SHexCer 24:2

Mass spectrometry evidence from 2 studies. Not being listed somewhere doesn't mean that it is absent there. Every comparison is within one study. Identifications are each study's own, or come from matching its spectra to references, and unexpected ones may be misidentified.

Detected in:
- epididymal adipose tissue (Mus musculus)  1 study
- cerebral cortex (Mus musculus)  1 study
- liver (Mus musculus)  1 study
- skeletal muscle (Mus musculus)  1 study

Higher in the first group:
- aged (112 weeks) vs young (8 weeks) [cerebral cortex of male C57BL/6J mice]: 2.3x (n=5)